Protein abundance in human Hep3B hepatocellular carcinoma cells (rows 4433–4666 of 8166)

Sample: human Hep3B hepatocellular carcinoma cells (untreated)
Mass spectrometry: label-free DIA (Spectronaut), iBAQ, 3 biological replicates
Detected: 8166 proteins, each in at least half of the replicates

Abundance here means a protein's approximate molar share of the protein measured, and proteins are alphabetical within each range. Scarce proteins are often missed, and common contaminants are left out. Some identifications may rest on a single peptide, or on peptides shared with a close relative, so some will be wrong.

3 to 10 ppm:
ACBD5 [Q5T8D3]
ACSL1 [P33121]
ACYP1 [P07311]
AFAP1L1 [Q8TED9]
AFTPH [Q6ULP2]
ALDH5A1 [P51649]
ANAPC16 [Q96DE5]
AP1S2 [P56377]
ARAF [P10398]
ARFRP1 [Q13795]
ARIH2 [O95376]
ARK2N [Q96B23]
ARL15 [Q9NXU5]
ARSB [P15848]
ATG9A [Q7Z3C6]
ATP6AP2 [O75787]
ATPAF1 [Q5TC12]
AUH [Q13825]
BAD [Q92934]
BAG5 [Q9UL15]
BOLA1 [Q9Y3E2]
BRD2 [P25440]
C1orf43 [Q9BWL3]
C4orf36 [Q96KX1]
C6orf120 [Q7Z4R8]
C7orf25 [Q9BPX7]
CASK [O14936]
CBLL1 [Q75N03]
CCDC9B [Q6ZUT6]
CCNA2 [P20248]
CCNH [P51946]
CD320 [Q9NPF0]
CEP55 [Q53EZ4]
CFAP298 [P57076]
CLEC3B [P05452]
CNOT11 [Q9UKZ1]
COA1 [Q9GZY4]
COG4 [Q9H9E3]
COMMD10 [Q9Y6G5]
COQ8B [Q96D53]
COX15 [Q7KZN9]
CRELD2 [Q6UXH1]
CRYL1 [Q9Y2S2]
CTDP1 [Q9Y5B0]
CTHRC1 [Q96CG8]
CTTNBP2NL [Q9P2B4]
CUX1 [Q13948]
CYB561D2 [O14569]
DCAF6 [Q58WW2]
DDX49 [Q9Y6V7]
DENND2B [P78524]
DERPC [P0CG12]
DNAJB12 [Q9NXW2]
DPH6 [Q7L8W6]
DTNA [Q9Y4J8]
EAF1 [Q96JC9]
EDEM3 [Q9BZQ6]
EHMT2 [Q96KQ7]
EIF4EBP1 [Q13541]
EOGT [Q5NDL2]
EPDR1 [Q9UM22]
FAM120B [Q96EK7]
FASTKD2 [Q9NYY8]
FBXO3 [Q9UK99]
FBXO4 [Q9UKT5]
FCF1 [Q9Y324]
FCHO2 [Q0JRZ9]
FDX1 [P10109]
FLCN [Q8NFG4]
FRA10AC1 [Q70Z53]
FSAF1 [Q8NDD1]
FTSJ1 [Q9UET6]
FYTTD1 [Q96QD9]
GDAP2 [Q9NXN4]
GDPD1 [Q8N9F7]
GINS1 [Q14691]
GIT1 [Q9Y2X7]
GJA1 [P17302]
GON7 [Q9BXV9]
GPC1 [P35052]
GTF2A2 [P52657]
GTF2H5 [Q6ZYL4]
HAUS5 [O94927]
HAUS6 [Q7Z4H7]
HAUS8 [Q9BT25]
HDAC7 [Q8WUI4]
HTT [P42858]
IGFBP7 [Q16270]
INHBE [P58166]
IPO8 [O15397]
ISCA1 [Q9BUE6]
ITCH [Q96J02]
JUN [P05412]
KAT7 [O95251]
KBTBD4 [Q9NVX7]
KCMF1 [Q9P0J7]
KIAA2013 [Q8IYS2]
KIF20A [O95235]
KRTCAP2 [Q8N6L1]
LAGE3 [Q14657]
MAB21L4 [Q08AI8]
MAN2A1 [Q16706]
MANBA [O00462]
MCAM [P43121]
MCEE [Q96PE7]
MDK [P21741]
MDN1 [Q9NU22]
MED22 [Q15528]
MICU1 [Q9BPX6]
MICU2 [Q8IYU8]
MOCS3 [O95396]
MPV17L2 [Q567V2]
MRPL51 [Q4U2R6]
MRTFA [Q969V6]
MTARC1 [Q5VT66]
MTIF2 [P46199]
MTM1 [Q13496]
MVB12B [Q9H7P6]
MYLK [Q15746]
NAA35 [Q5VZE5]
NCDN [Q9UBB6]
NDUFAF7 [Q7L592]
NFATC2 [Q13469]
NFXL1 [Q6ZNB6]
NID1 [P14543]
NLRX1 [Q86UT6]
NME4 [O00746]
NMNAT3 [Q96T66]
NOL12 [Q9UGY1]
NPEPL1 [Q8NDH3]
NUDT19 [A8MXV4]
NUF2 [Q9BZD4]
NUP188 [Q5SRE5]
OBSL1 [O75147]
OSBPL2 [Q9H1P3]
PCIF1 [Q9H4Z3]
PDRG1 [Q9NUG6]
PEX13 [Q92968]
PEX3 [P56589]
PIGU [Q9H490]
PIMREG [Q9BSJ6]
PIP5K1A [Q99755]
PLA2G15 [Q8NCC3]
PLGRKT [Q9HBL7]
PLIN4 [Q96Q06]
POLD3 [Q15054]
POLR3D [P05423]
POLR3F [Q9H1D9]
POTEJ [P0CG39]
PPP2CA [P67775]
PPP6R1 [Q9UPN7]
PTDSS2 [Q9BVG9]
PYCARD [Q9ULZ3]
RAB33B [Q9H082]
RARS2 [Q5T160]
RASSF8 [Q8NHQ8]
RBBP6 [Q7Z6E9]
RBM15B [Q8NDT2]
REEP4 [Q9H6H4]
REPIN1 [Q9BWE0]
REPS1 [Q96D71]
RFX1 [P22670]
RIPOR1 [Q6ZS17]
ROCK1 [Q13464]
RPL26L1 [Q9UNX3]
RPTOR [Q8N122]
RSF1 [Q96T23]
SAP130 [Q9H0E3]
SARG [Q9BW04]
SDAD1 [Q9NVU7]
SDR39U1 [Q9NRG7]
SEC14L1 [Q92503]
SELENOH [Q8IZQ5]
SFN [P31947]
SFXN4 [Q6P4A7]
SHARPIN [Q9H0F6]
SLC16A3 [O15427]
SLC29A1 [Q99808]
SLC2A1 [P11166]
SLC30A1 [Q9Y6M5]
SMAD3 [P84022]
SMIM13 [P0DJ93]
SPAST [Q9UBP0]
SPICE1 [Q8N0Z3]
SPIRE1 [Q08AE8]
SRXN1 [Q9BYN0]
STAT2 [P52630]
STRN [O43815]
SUOX [P51687]
SURF6 [O75683]
SYNRG [Q9UMZ2]
TAOK3 [Q9H2K8]
TAPBP [O15533]
TASOR [Q9UK61]
TBC1D24 [Q9ULP9]
TBCEL [Q5QJ74]
TBL1X [O60907]
TBP [P20226]
TIMM10B [Q9Y5J6]
TMEM63A [O94886]
TNFAIP2 [Q03169]
TNPO2 [O14787]
TRIM5 [Q9C035]
TRMT1L [Q7Z2T5]
TRUB1 [Q8WWH5]
TRUB2 [O95900]
TTI1 [O43156]
TUBB2B [Q9BVA1]
TYW5 [A2RUC4]
UACA [Q9BZF9]
UBE2D3 [P61077]
UBIAD1 [Q9Y5Z9]
UBR7 [Q8N806]
USP19 [O94966]
USP24 [Q9UPU5]
USP3 [Q9Y6I4]
VAC14 [Q08AM6]
VASN [Q6EMK4]
VHL [P40337]
WAPL [Q7Z5K2]
WASF1 [Q92558]
WDR11 [Q9BZH6]
WDR3 [Q9UNX4]
WDR75 [Q8IWA0]
WIZ [O95785]
WRAP53 [Q9BUR4]
XPC [Q01831]
XYLB [O75191]
YIF1B [Q5BJH7]
ZCCHC9 [Q8N567]
ZFYVE19 [Q96K21]
ZNF148 [Q9UQR1]
ZNF598 [Q86UK7]
ZNRF2 [Q8NHG8]